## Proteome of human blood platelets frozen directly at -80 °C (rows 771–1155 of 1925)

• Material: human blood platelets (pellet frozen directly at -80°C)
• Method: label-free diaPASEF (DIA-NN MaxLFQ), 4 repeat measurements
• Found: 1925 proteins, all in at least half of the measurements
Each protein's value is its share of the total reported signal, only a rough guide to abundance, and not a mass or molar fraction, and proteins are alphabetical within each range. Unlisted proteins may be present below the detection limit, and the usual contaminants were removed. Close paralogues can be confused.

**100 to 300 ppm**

| gene | description |
| --- | --- |
| ABHD14B | Putative protein-lysine deacylase ABHD14B |
| ACADSB | Short/branched chain specific acyl-CoA dehydrogenase, mitochondrial |
| ACADVL | Very long-chain specific acyl-CoA dehydrogenase, mitochondrial |
| ACAT2 | Acetyl-CoA acetyltransferase, cytosolic |
| ACOT7 | Cytosolic acyl coenzyme A thioester hydrolase |
| ACTR1A | Alpha-centractin |
| ADSL | Adenylosuccinate lyase |
| AGAP2 | Arf-GAP with GTPase, ANK repeat and PH domain-containing protein 2 |
| AHSG | Alpha-2-HS-glycoprotein |
| AIFM1 | Apoptosis-inducing factor 1, mitochondrial |
| AK3 | GTP:AMP phosphotransferase AK3, mitochondrial |
| AKT2 | RAC-beta serine/threonine-protein kinase |
| ANO6 | Anoctamin-6 |
| ANXA4 | Annexin A4 |
| AP2B1 | AP-2 complex subunit beta |
| AP2M1 | AP-2 complex subunit mu |
| AP2S1 | AP-2 complex subunit sigma |
| AP3S1 | AP-3 complex subunit sigma-1 |
| APOA1 | Apolipoprotein A-I |
| ARAP1 | Arf-GAP with Rho-GAP domain, ANK repeat and PH domain-containing protein 1 |
| ARF6 | ADP-ribosylation factor 6 |
| ARL3 | ADP-ribosylation factor-like protein 3 |
| ARL8B | ADP-ribosylation factor-like protein 8B |
| ASAH1 | Acid ceramidase |
| ATE1 | Arginyl-tRNA--protein transferase 1 |
| ATP1A1 | Sodium/potassium-transporting ATPase subunit alpha-1 |
| ATP2C1 | Calcium-transporting ATPase type 2C member 1 |
| ATP6V1B2 | V-type proton ATPase subunit B, brain isoform |
| ATP6V1G1 | V-type proton ATPase subunit G 1 |
| ATP8A1 | Phospholipid-transporting ATPase IA |
| BAX | Apoptosis regulator BAX |
| BROX | BRO1 domain-containing protein BROX |
| C1orf198 | Uncharacterized protein C1orf198 |
| C3 | Complement C3 |
| CA13 | Carbonic anhydrase 13 |
| CAB39 | Calcium-binding protein 39 |
| CALHM5 | Calcium homeostasis modulator protein 5 |
| CCS | Copper chaperone for superoxide dismutase |
| CD2AP | CD2-associated protein |
| CD40LG | CD40 ligand |
| CD55 | Complement decay-accelerating factor |
| CDS2 | Phosphatidate cytidylyltransferase 2 |
| CERS2 | Ceramide synthase 2 |
| CHCHD3 | MICOS complex subunit MIC19 |
| CHMP4B | Charged multivesicular body protein 4b |
| CHMP6 | Charged multivesicular body protein 6 |
| CLTB | Clathrin light chain B |
| CNPY2 | Protein canopy homolog 2 |
| COPB1 | Coatomer subunit beta |
| COPB2 | Coatomer subunit beta' |
| COPG1 | Coatomer subunit gamma-1 |
| COPS6 | COP9 signalosome complex subunit 6 |
| COX7A2 | Cytochrome c oxidase subunit 7A2, mitochondrial |
| CPT1A | Carnitine O-palmitoyltransferase 1, liver isoform |
| CTSW | Cathepsin W |
| CUL3 | Cullin-3 |
| CYB5B | Cytochrome b5 type B |
| CYC1 | Cytochrome c1, heme protein, mitochondrial |
| CYTH2 | Cytohesin-2 |
| DAB2 | Disabled homolog 2 |
| DAG1 | Dystroglycan 1 |
| DCXR | L-xylulose reductase |
| DENR | Density-regulated protein |
| DHRS7 | Dehydrogenase/reductase SDR family member 7 |
| DIABLO | Diablo IAP-binding mitochondrial protein |
| DLD | Dihydrolipoyl dehydrogenase, mitochondrial |
| DLGAP4 | Disks large-associated protein 4 |
| DNAJA2 | DnaJ homolog subfamily A member 2 |
| DNAJB11 | DnaJ homolog subfamily B member 11 |
| DPP3 | Dipeptidyl peptidase 3 |
| EFEMP1 | EGF-containing fibulin-like extracellular matrix protein 1 |
| EGF | Pro-epidermal growth factor |
| EIF2S3 | Eukaryotic translation initiation factor 2 subunit 3 |
| EIF3K | Eukaryotic translation initiation factor 3 subunit K |
| EIF4B | Eukaryotic translation initiation factor 4B |
| EIF4G2 | Eukaryotic translation initiation factor 4 gamma 2 |
| ELOB | Elongin-B |
| EML2 | Echinoderm microtubule-associated protein-like 2 |
| ENSA | Alpha-endosulfine |
| EPB41 | Protein 4.1 |
| ERAP1 | Endoplasmic reticulum aminopeptidase 1 |
| ETHE1 | Persulfide dioxygenase ETHE1, mitochondrial |
| F2RL3 | Proteinase-activated receptor 4 |
| FAH | Fumarylacetoacetase |
| FAM162A | Protein FAM162A |
| FASN | Fatty acid synthase |
| GALNT1 | Polypeptide N-acetylgalactosaminyltransferase 1 |
| GAPVD1 | GTPase-activating protein and VPS9 domain-containing protein 1 |
| GART | Trifunctional purine biosynthetic protein adenosine-3 |
| GBE1 | 1,4-alpha-glucan-branching enzyme |
| GGCT | Gamma-glutamylcyclotransferase |
| GLB1 | Beta-galactosidase |
| GLIPR2 | Golgi-associated plant pathogenesis-related protein 1 |
| GNAI3 | Guanine nucleotide-binding protein G(i) subunit alpha-3 |
| GNG11 | Guanine nucleotide-binding protein G(I)/G(S)/G(O) subunit gamma-11 |
| GNG5 | Guanine nucleotide-binding protein G(I)/G(S)/G(O) subunit gamma-5 |
| GOT2 | Aspartate aminotransferase, mitochondrial |
| GPX4 | Phospholipid hydroperoxide glutathione peroxidase GPX4 |
| GRHPR | Glyoxylate reductase/hydroxypyruvate reductase |
| GUCY1A1 | Guanylate cyclase soluble subunit alpha-1 |
| GUCY1B1 | Guanylate cyclase soluble subunit beta-1 |
| GYG1 | Glycogenin-1 |
| HBD | Hemoglobin subunit delta |
| HCLS1 | Hematopoietic lineage cell-specific protein |
| HLA-E | HLA class I histocompatibility antigen, alpha chain E |
| HP | Haptoglobin |
| HSD17B12 | Very-long-chain 3-oxoacyl-CoA reductase |
| IGHD | Immunoglobulin heavy constant delta |
| IGKV3-20 | Immunoglobulin kappa variable 3-20 |
| IMMT | MICOS complex subunit MIC60 |
| IPO5 | Importin-5 |
| IRAG1 | Inositol 1,4,5-triphosphate receptor associated 1 |
| ITPR1 | Inositol 1,4,5-trisphosphate-gated calcium channel ITPR1 |
| JUP | Junction plakoglobin |
| KIAA0513 | Uncharacterized protein KIAA0513 |
| LIMA1 | LIM domain and actin-binding protein 1 |
| LMAN1 | Protein ERGIC-53 |
| LRRC47 | Leucine-rich repeat-containing protein 47 |
| LRRC57 | Leucine-rich repeat-containing protein 57 |
| LSM3 | U6 snRNA-associated Sm-like protein LSm3 |
| LTA4H | Leukotriene A-4 hydrolase |
| M6PR | Cation-dependent mannose-6-phosphate receptor |
| MAGED2 | Melanoma-associated antigen D2 |
| MAPKAPK2 | MAP kinase-activated protein kinase 2 |
| MCU | Calcium uniporter protein, mitochondrial |
| MPDU1 | Mannose-P-dolichol utilization defect 1 protein |
| MTCH2 | Mitochondrial carrier homolog 2 |
| MTHFD1 | C-1-tetrahydrofolate synthase, cytoplasmic |
| NAP1L4 | Nucleosome assembly protein 1-like 4 |
| NBEAL2 | Neurobeachin-like protein 2 |
| NCKIPSD | NCK-interacting protein with SH3 domain |
| NDUFA10 | NADH dehydrogenase [ubiquinone] 1 alpha subcomplex subunit 10, mitochondrial |
| NDUFS3 | NADH dehydrogenase [ubiquinone] iron-sulfur protein 3, mitochondrial |
| NDUFV2 | NADH dehydrogenase [ubiquinone] flavoprotein 2, mitochondrial |
| NENF | Neudesin |
| NIPSNAP2 | Protein NipSnap homolog 2 |
| NLRX1 | NLR family member X1 |
| NPLOC4 | Nuclear protein localization protein 4 homolog |
| NSFL1C | NSFL1 cofactor p47 |
| NT5C3A | Cytosolic 5'-nucleotidase 3A |
| NUCB2 | Nucleobindin-2 |
| OXSR1 | Serine/threonine-protein kinase OSR1 |
| P2RX1 | P2X purinoceptor 1 |
| PABPC1 | Polyadenylate-binding protein 1 |
| PACS1 | Phosphofurin acidic cluster sorting protein 1 |
| PACSIN2 | Protein kinase C and casein kinase substrate in neurons protein 2 |
| PAK2 | Serine/threonine-protein kinase PAK 2 |
| PDAP1 | 28 kDa heat- and acid-stable phosphoprotein |
| PDHA1 | Pyruvate dehydrogenase E1 component subunit alpha, somatic form, mitochondrial |
| PDHB | Pyruvate dehydrogenase E1 component subunit beta, mitochondrial |
| PFDN1 | Prefoldin subunit 1 |
| PFDN2 | Prefoldin subunit 2 |
| PITPNB | Phosphatidylinositol transfer protein beta isoform |
| PLEKHF2 | Pleckstrin homology domain-containing family F member 2 |
| PLIN3 | Perilipin-3 |
| PLS3 | Plastin-3 |
| PMVK | Phosphomevalonate kinase |
| PPCS | Phosphopantothenate--cysteine ligase |
| PPP1R3E | Protein phosphatase 1 regulatory subunit 3E |
| PPP1R7 | Protein phosphatase 1 regulatory subunit 7 |
| PPP1R9B | Neurabin-2 |
| PRKAA1 | 5'-AMP-activated protein kinase catalytic subunit alpha-1 |
| PRKAG1 | 5'-AMP-activated protein kinase subunit gamma-1 |
| PRKCA | Protein kinase C alpha type |
| PRKCQ | Protein kinase C theta type |
| PRNP | Major prion protein |
| PSMB6 | Proteasome subunit beta type-6 |
| PSMB9 | Proteasome subunit beta type-9 |
| PSMC1 | 26S proteasome regulatory subunit 4 |
| PSMC2 | 26S proteasome regulatory subunit 7 |
| PSMD4 | 26S proteasome non-ATPase regulatory subunit 4 |
| PSMD9 | 26S proteasome non-ATPase regulatory subunit 9 |
| PSME2 | Proteasome activator complex subunit 2 |
| PTK2 | Focal adhesion kinase 1 |
| PTPN1 | Tyrosine-protein phosphatase non-receptor type 1 |
| PTPN11 | Tyrosine-protein phosphatase non-receptor type 11 |
| PURA | Transcriptional activator protein Pur-alpha |
| RAB38 | Ras-related protein Rab-38 |
| RAB4A | Ras-related protein Rab-4A |
| RAB4B | Ras-related protein Rab-4B |
| RAB5A | Ras-related protein Rab-5A |
| RARS1 | Arginine--tRNA ligase, cytoplasmic |
| RDX | Radixin |
| REEP5 | Receptor expression-enhancing protein 5 |
| RHOG | Rho-related GTP-binding protein RhoG |
| ROCK1 | Rho-associated protein kinase 1 |
| RP2 | Protein XRP2 |
| RTN1 | Reticulon-1 |
| RUFY1 | RUN and FYVE domain-containing protein 1 |
| SDHB | Succinate dehydrogenase [ubiquinone] iron-sulfur subunit, mitochondrial |
| SEC31A | Protein transport protein Sec31A |
| SEPTIN9 | Septin-9 |
| SERPINA3 | Alpha-1-antichymotrypsin |
| SFXN1 | Sideroflexin-1 |
| SKP1 | S-phase kinase-associated protein 1 |
| SLAIN2 | SLAIN motif-containing protein 2 |
| SLC16A3 | Monocarboxylate transporter 4 |
| SLC25A1 | Tricarboxylate transport protein, mitochondrial |
| SLC44A2 | Choline transporter-like protein 2 |
| SLMAP | Sarcolemmal membrane-associated protein |
| SMS | Spermine synthase |
| SNX12 | Sorting nexin-12 |
| SNX3 | Sorting nexin-3 |
| SPCS2 | Signal peptidase complex subunit 2 |
| SSR4 | Translocon-associated protein subunit delta |
| ST3GAL6 | Type 2 lactosamine alpha-2,3-sialyltransferase |
| STAT3 | Signal transducer and activator of transcription 3 |
| STK10 | Serine/threonine-protein kinase 10 |
| STK39 | STE20/SPS1-related proline-alanine-rich protein kinase |
| STK4 | Serine/threonine-protein kinase 4 |
| STT3A | Dolichyl-diphosphooligosaccharide--protein glycosyltransferase subunit STT3A |
| STT3B | Dolichyl-diphosphooligosaccharide--protein glycosyltransferase subunit STT3B |
| STX4 | Syntaxin-4 |
| SUCLG1 | Succinate--CoA ligase [ADP/GDP-forming] subunit alpha, mitochondrial |
| SUSD1 | Sushi domain-containing protein 1 |
| SYNCRIP | Heterogeneous nuclear ribonucleoprotein Q |
| TAP2 | Antigen peptide transporter 2 |
| TAPBP | Tapasin |
| TBC1D13 | TBC1 domain family member 13 |
| TDRP | Testis development-related protein |
| TGFBI | Transforming growth factor-beta-induced protein ig-h3 |
| TM9SF2 | Transmembrane 9 superfamily member 2 |
| TMED2 | Transmembrane emp24 domain-containing protein 2 |
| TMT1A | Thiol S-methyltransferase TMT1A |
| TNPO1 | Transportin-1 |
| TOM1L2 | TOM1-like protein 2 |
| TOMM70 | Mitochondrial import receptor subunit TOM70 |
| TRAPPC3 | Trafficking protein particle complex subunit 3 |
| TSN | Translin |
| TSPAN14 | Tetraspanin-14 |
| TSPAN33 | Tetraspanin-33 |
| TSPAN9 | Tetraspanin-9 |
| TTN | Titin |
| TUBB6 | Tubulin beta-6 chain |
| TUBB8 | Tubulin beta-8 chain |
| TXNDC12 | Thioredoxin domain-containing protein 12 |
| UBE2K | Ubiquitin-conjugating enzyme E2 K |
| UBE2M | NEDD8-conjugating enzyme Ubc12 |
| UBE2O | (E3-independent) E2 ubiquitin-conjugating enzyme |
| UQCR10 | Cytochrome b-c1 complex subunit 9 |
| UQCRFS1 | Cytochrome b-c1 complex subunit Rieske, mitochondrial |
| USO1 | General vesicular transport factor p115 |
| VAV1 | Proto-oncogene vav |
| VBP1 | Prefoldin subunit 3 |
| VPS35 | Vacuolar protein sorting-associated protein 35 |
| VWA5A | von Willebrand factor A domain-containing protein 5A |
| WBP2 | WW domain-binding protein 2 |
| YES1 | Tyrosine-protein kinase Yes |

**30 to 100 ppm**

| gene | description |
| --- | --- |
| ABCC4 | ATP-binding cassette sub-family C member 4 |
| ACSL4 | Long-chain-fatty-acid--CoA ligase 4 |
| ADCY6 | Adenylate cyclase type 6 |
| AKR1B1 | Aldo-keto reductase family 1 member B1 |
| ALDH16A1 | Aldehyde dehydrogenase family 16 member A1 |
| AP1S2 | AP-1 complex subunit sigma-2 |
| APMAP | Adipocyte plasma membrane-associated protein |
| ARG1 | Arginase-1 |
| ARHGEF7 | Rho guanine nucleotide exchange factor 7 |
| ARL6IP1 | ADP-ribosylation factor-like protein 6-interacting protein 1 |
| ATL1 | Atlastin-1 |
| ATL3 | Atlastin-3 |
| ATP5PF | ATP synthase peripheral stalk subunit F6, mitochondrial |
| ATP6V0A1 | V-type proton ATPase 116 kDa subunit a 1 |
| BAG6 | Large proline-rich protein BAG6 |
| BOLA2 | BolA-like protein 2 |
| BPIFA1 | BPI fold-containing family A member 1 |
| CACYBP | Calcyclin-binding protein |
| CARS1 | Cysteine--tRNA ligase, cytoplasmic |
| CD46 | Membrane cofactor protein |
| CHMP2A | Charged multivesicular body protein 2a |
| COPS4 | COP9 signalosome complex subunit 4 |
| COPS5 | COP9 signalosome complex subunit 5 |
| COX6C | Cytochrome c oxidase subunit 6C |
| CRYL1 | Lambda-crystallin homolog |
| CSE1L | Exportin-2 |
| CST4 | Cystatin-S |
| CXCL12 | Stromal cell-derived factor 1 |
| CZIB | CXXC motif containing zinc binding protein |
| DCTN4 | Dynactin subunit 4 |
| DDAH2 | Putative hydrolase DDAH2 |
| DDX19A | ATP-dependent RNA helicase DDX19A |
| DDX3X | ATP-dependent RNA helicase DDX3X |
| DDX6 | Probable ATP-dependent RNA helicase DDX6 |
| DENND3 | DENN domain-containing protein 3 |
| DERA | Deoxyribose-phosphate aldolase |
| DPM1 | Dolichol-phosphate mannosyltransferase subunit 1 |
| DSP | Desmoplakin |
| DTYMK | Thymidylate kinase |
| DUSP22 | Dual specificity protein phosphatase 22 |
| ECM1 | Extracellular matrix protein 1 |
| EEF2 | Elongation factor 2 |
| EFR3A | Protein EFR3 homolog A |
| EHD4 | EH domain-containing protein 4 |
| EIF2B1 | Translation initiation factor eIF2B subunit alpha |
| EIF4A2 | Eukaryotic initiation factor 4A-II |
| EIF4G1 | Eukaryotic translation initiation factor 4 gamma 1 |
| FGFR1OP2 | FGFR1 oncogene partner 2 |
| FHL3 | Four and a half LIM domains protein 3 |
| GALK1 | Galactokinase |
| GCA | Grancalcin |
| GK | Glycerol kinase |
| GPS1 | COP9 signalosome complex subunit 1 |
| GSPT1 | Eukaryotic peptide chain release factor GTP-binding subunit ERF3A |
| H3C1 | Histone H3.1 |
| HAGH | Hydroxyacylglutathione hydrolase, mitochondrial |
| HARS1 | Histidine--tRNA ligase, cytoplasmic |
| HDHD2 | Haloacid dehalogenase-like hydrolase domain-containing protein 2 |
| HGS | Hepatocyte growth factor-regulated tyrosine kinase substrate |
| HIBCH | 3-hydroxyisobutyryl-CoA hydrolase, mitochondrial |
| HRG | Histidine-rich glycoprotein |
| HSPH1 | Heat shock protein 105 kDa |
| IDH3A | Isocitrate dehydrogenase [NAD] subunit alpha, mitochondrial |
| IVD | Isovaleryl-CoA dehydrogenase, mitochondrial |
| JCHAIN | Immunoglobulin J chain |
| KLC1 | Kinesin light chain 1 |
| KNG1 | Kininogen-1 |
| KPNA3 | Importin subunit alpha-4 |
| LANCL1 | Glutathione S-transferase LANCL1 |
| LRRFIP1 | Leucine-rich repeat flightless-interacting protein 1 |
| LYPLA2 | Acyl-protein thioesterase 2 |
| MAP2K3 | Dual specificity mitogen-activated protein kinase kinase 3 |
| MBNL2 | Muscleblind-like protein 2 |
| MESD | LRP chaperone MESD |
| MOB4 | MOB-like protein phocein |
| MTDH | Protein LYRIC |
| MTSS1 | Protein MTSS 1 |
| NAPG | Gamma-soluble NSF attachment protein |
| NDUFA2 | NADH dehydrogenase [ubiquinone] 1 alpha subcomplex subunit 2 |
| NEK9 | Serine/threonine-protein kinase Nek9 |
| NID2 | Nidogen-2 |
| NRBP1 | Nuclear receptor-binding protein |
| NUDT2 | Bis(5'-nucleosyl)-tetraphosphatase [asymmetrical] |
| OGDH | 2-oxoglutarate dehydrogenase complex component E1 |
| ORM1 | Alpha-1-acid glycoprotein 1 |
| OSTF1 | Osteoclast-stimulating factor 1 |
| PCSK6 | Proprotein convertase subtilisin/kexin type 6 |
| PDCD6 | Programmed cell death protein 6 |
| PEPD | Xaa-Pro dipeptidase |
| PFAS | Phosphoribosylformylglycinamidine synthase |
| PIP4P1 | Type 1 phosphatidylinositol 4,5-bisphosphate 4-phosphatase |
| PIP4P2 | Type 2 phosphatidylinositol 4,5-bisphosphate 4-phosphatase |
| PKN1 | Serine/threonine-protein kinase N1 |
| PNKD | Probable thioesterase PNKD |
| PPM1B | Protein phosphatase 1B |
| PPM1F | Protein phosphatase 1F |
| PRB3 | Basic salivary proline-rich protein 3 |
| PRKAR2B | cAMP-dependent protein kinase type II-beta regulatory subunit |
| PRPS2 | Ribose-phosphate pyrophosphokinase 2 |
| PSMB3 | Proteasome subunit beta type-3 |
| PSMD11 | 26S proteasome non-ATPase regulatory subunit 11 |
| PSMD14 | 26S proteasome non-ATPase regulatory subunit 14 |
| PTBP1 | Polypyrimidine tract-binding protein 1 |
| PTK2B | Protein-tyrosine kinase 2-beta |
| PTMA | Prothymosin alpha |
| PTRHD1 | Putative peptidyl-tRNA hydrolase PTRHD1 |
| QSOX1 | Sulfhydryl oxidase 1 |
| RAB30 | Ras-related protein Rab-30 |
| RAB33A | Ras-related protein Rab-33A |
| RAB8B | Ras-related protein Rab-8B |
| RGS6 | Regulator of G-protein signaling 6 |
| RHOF | Rho-related GTP-binding protein RhoF |
| RPS12 | Small ribosomal subunit protein eS12 |
| RRAS | Ras-related protein R-Ras |
| RUVBL1 | RuvB-like 1 |
| RUVBL2 | RuvB-like 2 |
| SARG | Specifically androgen-regulated gene protein |
| SERPINH1 | Serpin H1 |
| SHMT2 | Serine hydroxymethyltransferase, mitochondrial |
| SPTAN1 | Spectrin alpha chain, non-erythrocytic 1 |
| SQOR | Sulfide:quinone oxidoreductase, mitochondrial |
| STRN4 | Striatin-4 |
| STX12 | Syntaxin-12 |
| STXBP5 | Syntaxin-binding protein 5 |
| TMED7 | Transmembrane emp24 domain-containing protein 7 |
| TMEM30A | Cell cycle control protein 50A |
| TMEM33 | Transmembrane protein 33 |
| TRIP10 | Cdc42-interacting protein 4 |
| TTC1 | Tetratricopeptide repeat protein 1 |
| UBA6 | Ubiquitin-like modifier-activating enzyme 6 |
| UBQLN1 | Ubiquilin-1 |
| UFD1 | Ubiquitin recognition factor in ER-associated degradation protein 1 |
| WARS1 | Tryptophan--tRNA ligase, cytoplasmic |
| WDFY1 | WD repeat and FYVE domain-containing protein 1 |
| XPO1 | Exportin-1 |
| ZG16B | Pancreatic adenocarcinoma up-regulated factor |
| ZNF185 | Zinc finger protein 185 |